## LysM and putative peptidoglycan-binding domain-containing protein 2 (Lysmd2) in Rattus norvegicus

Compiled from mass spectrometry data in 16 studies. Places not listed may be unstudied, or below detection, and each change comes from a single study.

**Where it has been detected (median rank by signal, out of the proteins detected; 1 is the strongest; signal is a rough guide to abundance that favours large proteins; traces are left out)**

• trigeminal ganglion	rank 1100 of 4800 (1 study)
• cerebellum molecular layer	rank 1400 of 5100 (1 study)
• cerebellar white matter	rank 1600 of 4900 (1 study)
• PC12 cells	rank 1700 of 3900 (1 study)
• spinal cord	rank 2900 of 6700 (2 studies, 1900 to 3900)
• frontal cortex	rank 2900 of 5800 (2 studies, 2800 to 3000)
• brain	rank 3200 of 6100 (2 studies, 2500 to 3900)
• cardiomyocytes	rank 2700 of 4000 (1 study)
• hippocampus	rank 4000 of 8000 (3 studies, 2700 to 5400)
• neurointermediate lobe of pituitary	rank 4600 of 7400 (2 studies, 4000 to 5200)
• INS-1E cells	rank 5400 of 10000 (1 study)

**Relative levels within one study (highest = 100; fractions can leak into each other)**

• fractions of INS-1E cells: cytoplasm 100, whole 35

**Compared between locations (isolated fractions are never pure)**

• Rattus norvegicus INS-1E cells; cytoplasm vs total lysate: 2.2-fold higher (n=3)